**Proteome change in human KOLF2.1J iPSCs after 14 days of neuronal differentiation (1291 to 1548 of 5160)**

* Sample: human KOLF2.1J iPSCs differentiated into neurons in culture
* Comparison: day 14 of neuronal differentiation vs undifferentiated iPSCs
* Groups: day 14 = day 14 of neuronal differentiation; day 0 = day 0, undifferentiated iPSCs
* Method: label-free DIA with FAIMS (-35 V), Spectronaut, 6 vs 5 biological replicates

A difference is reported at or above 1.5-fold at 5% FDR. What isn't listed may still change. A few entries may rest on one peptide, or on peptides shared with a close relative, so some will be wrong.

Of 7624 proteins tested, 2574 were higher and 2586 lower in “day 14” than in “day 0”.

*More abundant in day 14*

| Gene | Factor | Consistent replicates | q |
| --- | --- | --- | --- |
| CTSB | 7.6-fold | 6/6 | 4e-08 |
| RGS12 | 7.6-fold | 6/6 | 2e-08 |
| SYVN1 | 7.6-fold | 6/6 | 6e-07 |
| BMPR2 | 7.6-fold | 6/6 | 0.0002 |
| PLCB1 | 7.5-fold | 6/6 | 0.0001 |
| ARPC5 | 7.5-fold | 6/6 | 3e-06 |
| RAB3C | 7.5-fold | 6/6 | 6e-08 |
| AKT1 | 7.5-fold | 6/6 | 2e-09 |
| IFT140 | 7.5-fold | 6/6 | 0.0004 |
| TUBB3 | 7.4-fold | 6/6 | 7e-12 |
| PREX1 | 7.4-fold | 6/6 | 5e-13 |
| SUSD2 | 7.4-fold | 6/6 | 2e-05 |
| SEPTIN6 | 7.4-fold | 6/6 | 2e-12 |
| TUBB6 | 7.3-fold | 6/6 | 1e-12 |
| F2R | 7.3-fold | 6/6 | 5e-06 |
| DPYSL2 | 7.3-fold | 6/6 | 2e-13 |
| IGFBPL1 | 7.3-fold | 6/6 | 1e-07 |
| MARK1 | 7.3-fold | 6/6 | 3e-08 |
| CDC42EP4 | 7.3-fold | 6/6 | 2e-12 |
| UBASH3B | 7.3-fold | 6/6 | 0.0008 |
| CAMKV | 7.2-fold | 6/6 | 6e-11 |
| TSPAN13 | 7.2-fold | 6/6 | 2e-06 |
| DGKE | 7.2-fold | 6/6 | 5e-05 |
| ATP1A2 | 7.2-fold | 6/6 | 8e-06 |
| PSD3 | 7.1-fold | 6/6 | 2e-09 |
| CFL2 | 7.1-fold | 6/6 | 2e-12 |
| ABCC11 | 7.1-fold | 6/6 | 1e-11 |
| DDHD2 | 7.1-fold | 6/6 | 5e-11 |
| GATB | 7.1-fold | 6/6 | 5e-06 |
| DCHS1 | 7.1-fold | 6/6 | 4e-09 |
| NRP1 | 7.1-fold | 6/6 | 6e-09 |
| MAPRE2 | 7.1-fold | 6/6 | 6e-07 |
| TMX4 | 7.1-fold | 6/6 | 1e-10 |
| FAM171A2 | 7-fold | 6/6 | 1e-10 |
| SCCPDH | 7-fold | 6/6 | 7e-12 |
| ZNF654 | 7-fold | 2/2 | 3e-05 |
| LRCH1 | 7-fold | 6/6 | 2e-08 |
| GPM6B | 7-fold | 6/6 | 6e-11 |
| USP35 | 7-fold | 6/6 | 9e-07 |
| PHF2 | 6.9-fold | 6/6 | 4e-08 |
| AGAP2 | 6.9-fold | 6/6 | 7e-06 |
| ARHGAP21 | 6.9-fold | 6/6 | 6e-11 |
| SANBR | 6.9-fold | 6/6 | 5e-06 |
| TMEM63B | 6.9-fold | 6/6 | 1e-07 |
| ARSA | 6.9-fold | 6/6 | 3e-10 |
| TP53I11 | 6.9-fold | 6/6 | 1e-06 |
| CRIP2 | 6.9-fold | 6/6 | 1e-08 |
| SYT3 | 6.9-fold | 6/6 | 5e-06 |
| STX2 | 6.8-fold | 6/6 | 2e-10 |
| NEO1 | 6.8-fold | 6/6 | 2e-11 |
| PTGR3 | 6.8-fold | 6/6 | 2e-07 |
| FLNC | 6.8-fold | 6/6 | 3e-12 |
| LRRC29 | 6.8-fold | 5/5 | 0.0006 |
| ARL6IP5 | 6.7-fold | 6/6 | 1e-12 |
| NLGN2 | 6.7-fold | 6/6 | 3e-09 |
| BBOX1 | 6.7-fold | 6/6 | 2e-07 |
| PREX2 | 6.7-fold | 6/6 | 5e-05 |
| PCDHB16 | 6.7-fold | 6/6 | 1e-06 |
| VIM | 6.7-fold | 6/6 | 1e-12 |
| COG7 | 6.7-fold | 6/6 | 6e-06 |
| DUSP3 | 6.7-fold | 6/6 | 3e-10 |
| HECW2 | 6.7-fold | 6/6 | 3e-06 |
| PACS2 | 6.7-fold | 6/6 | 6e-09 |
| USP31 | 6.7-fold | 6/6 | 3e-07 |
| VAT1L | 6.7-fold | 6/6 | 2e-12 |
| MBLAC2 | 6.7-fold | 6/6 | 3e-11 |
| CYLD | 6.7-fold | 6/6 | 6e-09 |
| ACSL1 | 6.7-fold | 6/6 | 2e-11 |
| PIK3CA | 6.7-fold | 6/6 | 3e-09 |
| SBF1 | 6.6-fold | 6/6 | 3e-12 |
| MADD | 6.6-fold | 6/6 | 1e-10 |
| SIPA1 | 6.6-fold | 6/6 | 6e-06 |
| BLMH | 6.6-fold | 6/6 | 4e-07 |
| PRKAR2B | 6.6-fold | 6/6 | 4e-13 |
| ARHGEF12 | 6.5-fold | 6/6 | 4e-09 |
| EVI5L | 6.5-fold | 6/6 | 4e-09 |
| STXBP5 | 6.5-fold | 6/6 | 2e-08 |
| EHD2 | 6.5-fold | 6/6 | 1e-07 |
| CTIF | 6.5-fold | 6/6 | 1e-12 |
| TPPP3 | 6.5-fold | 6/6 | 7e-05 |
| PPIP5K1 | 6.5-fold | 6/6 | 2e-08 |
| DCTN5 | 6.4-fold | 6/6 | 1e-11 |
| RABIF | 6.4-fold | 6/6 | 4e-05 |
| KLC1 | 6.4-fold | 6/6 | 4e-13 |
| KDM2B | 6.4-fold | 6/6 | 0.002 |
| INPP5F | 6.4-fold | 6/6 | 4e-11 |
| RTN4 | 6.4-fold | 6/6 | 2e-09 |
| PLEKHA6 | 6.4-fold | 6/6 | 4e-11 |
| NSF | 6.4-fold | 6/6 | 1e-13 |
| ADCY6 | 6.4-fold | 6/6 | 3e-10 |
| PDE2A | 6.4-fold | 6/6 | 0.04 |
| RTN3 | 6.4-fold | 6/6 | 2e-08 |
| CORO1C | 6.3-fold | 6/6 | 6e-11 |
| PCDHB2 | 6.3-fold | 6/6 | 6e-11 |
| CENPQ | 6.3-fold | 6/6 | 2e-11 |
| PBK | 6.3-fold | 2/2 | 3e-07 |
| KATNAL1 | 6.3-fold | 6/6 | 1e-08 |
| SRGAP1 | 6.3-fold | 6/6 | 7e-11 |
| PDPK1 | 6.3-fold | 6/6 | 7e-13 |
| GPSM1 | 6.3-fold | 6/6 | 2e-07 |
| NPTN | 6.2-fold | 6/6 | 9e-07 |
| TTN | 6.2-fold | 6/6 | 2e-06 |
| SLC25A44 | 6.2-fold | 6/6 | 9e-05 |
| ELMOD2 | 6.2-fold | 6/6 | 2e-10 |
| CAMKK2 | 6.2-fold | 6/6 | 2e-08 |
| FRMD4A | 6.2-fold | 6/6 | 2e-11 |
| CYTH1 | 6.2-fold | 6/6 | 3e-11 |
| PPM1L | 6.2-fold | 6/6 | 3e-07 |
| PDXP | 6.2-fold | 6/6 | 1e-12 |
| DPYSL3 | 6.2-fold | 6/6 | 1e-12 |
| MSANTD4 | 6.1-fold | 6/6 | 0.02 |
| FAM171A1 | 6.1-fold | 6/6 | 2e-08 |
| HDAC6 | 6.1-fold | 6/6 | 1e-08 |
| FAT3 | 6.1-fold | 6/6 | 2e-07 |
| CDS2 | 6.1-fold | 6/6 | 7e-09 |
| DTX3 | 6.1-fold | 6/6 | 2e-09 |
| GAB2 | 6.1-fold | 6/6 | 3e-05 |
| PRDX5 | 6.1-fold | 6/6 | 2e-11 |
| EML1 | 6.1-fold | 6/6 | 1e-09 |
| PELI2 | 6.1-fold | 6/6 | 4e-07 |
| FBXL20 | 6.1-fold | 6/6 | 0.0002 |
| SNX4 | 6-fold | 6/6 | 1e-12 |
| PRXL2B | 6-fold | 6/6 | 4e-05 |
| COTL1 | 6-fold | 6/6 | 3e-05 |
| RAP1GDS1 | 6-fold | 6/6 | 2e-09 |
| SLC44A3 | 6-fold | 6/6 | 6e-05 |
| ARPIN | 6-fold | 6/6 | 8e-08 |
| MTMR7 | 6-fold | 6/6 | 1e-07 |
| HNRNPA0 | 6-fold | 6/6 | 2e-08 |

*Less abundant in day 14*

| Gene | Factor | Consistent replicates | q |
| --- | --- | --- | --- |
| RBM27 | 5-fold | 6/6 | 5e-12 |
| HMMR | 5-fold | 2/2 | 0.009 |
| PKD2 | 5-fold | 2/2 | 0.0001 |
| ELP2 | 5-fold | 6/6 | 2e-05 |
| NOC4L | 5-fold | 6/6 | 8e-11 |
| NUCKS1 | 5-fold | 4/4 | 9e-05 |
| PLD2 | 5-fold | 6/6 | 2e-07 |
| MRC2 | 5-fold | 4/4 | 9e-06 |
| TUBA1C | 5-fold | 6/6 | 2e-08 |
| RRP15 | 5-fold | 6/6 | 2e-07 |
| TSR2 | 5-fold | 4/4 | 0.0003 |
| DDX50 | 5-fold | 6/6 | 6e-11 |
| NFYB | 5-fold | 6/6 | 1e-07 |
| NOB1 | 5-fold | 6/6 | 8e-11 |
| GGA2 | 5-fold | 6/6 | 4e-07 |
| NSL1 | 5-fold | 6/6 | 3e-06 |
| WRAP53 | 5-fold | 6/6 | 1e-07 |
| PABPN1 | 5-fold | 6/6 | 0.0006 |
| NVL | 5-fold | 6/6 | 1e-10 |
| DDX20 | 5-fold | 6/6 | 2e-11 |
| RRP12 | 4.9-fold | 6/6 | 5e-10 |
| CEBPZ | 4.9-fold | 6/6 | 4e-09 |
| PPIE | 4.9-fold | 6/6 | 2e-06 |
| SMARCC1 | 4.9-fold | 6/6 | 4e-09 |
| NYNRIN | 4.9-fold | 5/5 | 9e-05 |
| DDX27 | 4.9-fold | 6/6 | 4e-11 |
| TRIP13 | 4.9-fold | 6/6 | 0.003 |
| GPC4 | 4.9-fold | 6/6 | 2e-12 |
| PLCB3 | 4.9-fold | 6/6 | 4e-11 |
| UTP6 | 4.9-fold | 6/6 | 4e-10 |
| NOP2 | 4.9-fold | 6/6 | 8e-11 |
| SMC2 | 4.9-fold | 6/6 | 2e-12 |
| IWS1 | 4.9-fold | 6/6 | 3e-10 |
| SLX9 | 4.9-fold | 6/6 | 4e-07 |
| ANLN | 4.9-fold | 5/5 | 6e-05 |
| CCDC71 | 4.9-fold | 2/2 | 0.03 |
| ITPR2 | 4.9-fold | 6/6 | 0.0001 |
| ZNF526 | 4.9-fold | 3/3 | 0.0001 |
| GNL2 | 4.9-fold | 6/6 | 2e-08 |
| CPSF3 | 4.9-fold | 6/6 | 1e-08 |
| RRM2B | 4.8-fold | 6/6 | 4e-06 |
| UPP1 | 4.8-fold | 3/3 | 7e-07 |
| MGST1 | 4.8-fold | 6/6 | 4e-06 |
| DTX2 | 4.8-fold | 6/6 | 9e-07 |
| DDX55 | 4.8-fold | 6/6 | 1e-07 |
| PLCXD1 | 4.8-fold | 6/6 | 4e-06 |
| TRIM11 | 4.8-fold | 4/4 | 2e-05 |
| RFC2 | 4.8-fold | 6/6 | 3e-11 |
| CENATAC | 4.8-fold | 5/5 | 2e-08 |
| RCOR1 | 4.8-fold | 6/6 | 1e-07 |
| YTHDC2 | 4.8-fold | 6/6 | 5e-10 |
| EMG1 | 4.8-fold | 6/6 | 3e-12 |
| TTC4 | 4.8-fold | 6/6 | 8e-07 |
| ELP3 | 4.8-fold | 6/6 | 2e-11 |
| CWC22 | 4.8-fold | 6/6 | 5e-08 |
| MYBBP1A | 4.8-fold | 6/6 | 7e-11 |
| LLPH | 4.8-fold | 6/6 | 1e-06 |
| RPLP0 | 4.8-fold | 6/6 | 9e-11 |
| PRPS2 | 4.8-fold | 5/6 | 0.01 |
| AK6 | 4.7-fold | 6/6 | 8e-07 |
| RPLP1 | 4.7-fold | 6/6 | 2e-07 |
| CECR2 | 4.7-fold | 6/6 | 3e-08 |
| BYSL | 4.7-fold | 6/6 | 4e-09 |
| SMARCAL1 | 4.7-fold | 4/4 | 3e-06 |
| RBM34 | 4.7-fold | 6/6 | 4e-11 |
| FBLN1 | 4.7-fold | 4/4 | 2e-07 |
| POLR1G | 4.7-fold | 6/6 | 3e-11 |
| STAT1 | 4.7-fold | 6/6 | 2e-07 |
| RYBP | 4.7-fold | 5/5 | 2e-06 |
| CLNS1A | 4.7-fold | 6/6 | 3e-08 |
| ITGAV | 4.7-fold | 5/5 | 0.003 |
| TMF1 | 4.7-fold | 5/5 | 1e-06 |
| GTF2E1 | 4.7-fold | 6/6 | 7e-09 |
| CAD | 4.7-fold | 6/6 | 7e-12 |
| ZNF195 | 4.7-fold | 6/6 | 5e-08 |
| PWP2 | 4.7-fold | 6/6 | 2e-09 |
| TOMM34 | 4.6-fold | 6/6 | 1e-10 |
| NOLC1 | 4.6-fold | 6/6 | 5e-10 |
| ATF7IP | 4.6-fold | 6/6 | 4e-11 |
| SCD | 4.6-fold | 6/6 | 4e-07 |
| SRFBP1 | 4.6-fold | 6/6 | 1e-05 |
| HACL1 | 4.6-fold | 6/6 | 2e-07 |
| FAR2 | 4.6-fold | 5/5 | 1e-06 |
| CLK2 | 4.6-fold | 6/6 | 2e-07 |
| PPP4R4 | 4.6-fold | 2/2 | 1e-05 |
| TMEM237 | 4.6-fold | 5/5 | 3e-07 |
| NADK | 4.6-fold | 2/2 | 6e-06 |
| SPINDOC | 4.6-fold | 6/6 | 7e-08 |
| HAUS5 | 4.6-fold | 6/6 | 1e-10 |
| BPTF | 4.5-fold | 6/6 | 3e-07 |
| TAF10 | 4.5-fold | 6/6 | 0.001 |
| NIFK | 4.5-fold | 6/6 | 2e-10 |
| EP300 | 4.5-fold | 6/6 | 1e-06 |
| FADS1 | 4.5-fold | 6/6 | 4e-11 |
| UTP15 | 4.5-fold | 6/6 | 2e-09 |
| PIR | 4.5-fold | 6/6 | 1e-06 |
| SNX8 | 4.5-fold | 6/6 | 3e-08 |
| TRMT1 | 4.5-fold | 6/6 | 2e-07 |
| RECQL5 | 4.5-fold | 6/6 | 9e-07 |
| N4BP3 | 4.5-fold | 5/5 | 2e-05 |
| DHX34 | 4.5-fold | 6/6 | 1e-05 |
| HEATR1 | 4.5-fold | 6/6 | 3e-11 |
| PRORP | 4.5-fold | 6/6 | 2e-09 |
| CDK5RAP1 | 4.5-fold | 6/6 | 4e-09 |
| RBPJ | 4.4-fold | 6/6 | 6e-10 |
| NFATC2IP | 4.4-fold | 6/6 | 2e-05 |
| PAXIP1 | 4.4-fold | 6/6 | 4e-06 |
| RIPK2 | 4.4-fold | 2/2 | 8e-06 |
| GNL3 | 4.4-fold | 6/6 | 1e-10 |
| ZFAND5 | 4.4-fold | 6/6 | 3e-07 |
| TPST2 | 4.4-fold | 4/4 | 3e-05 |
| PAICS | 4.4-fold | 6/6 | 4e-12 |
| NCAPD3 | 4.4-fold | 6/6 | 0.0004 |
| CDK18 | 4.4-fold | 3/3 | 9e-06 |
| PDE3B | 4.4-fold | 3/3 | 8e-05 |
| TOE1 | 4.4-fold | 6/6 | 1e-09 |
| TTI1 | 4.4-fold | 6/6 | 1e-09 |
| PNP | 4.4-fold | 6/6 | 2e-11 |
| PHF23 | 4.4-fold | 6/6 | 2e-06 |
| ZNF69 | 4.4-fold | 4/4 | 0.001 |
| AASS | 4.4-fold | 6/6 | 6e-10 |
| C1GALT1 | 4.4-fold | 2/2 | 0.0002 |
| POLR3D | 4.3-fold | 6/6 | 1e-09 |
| ZNF444 | 4.3-fold | 4/4 | 4e-05 |
| CBS | 4.3-fold | 6/6 | 8e-13 |
| TDP2 | 4.3-fold | 6/6 | 3e-07 |
| ZNF691 | 4.3-fold | 4/4 | 0.005 |
| FBXO33 | 4.3-fold | 2/2 | 0.0006 |
| RPP25 | 4.3-fold | 4/4 | 5e-05 |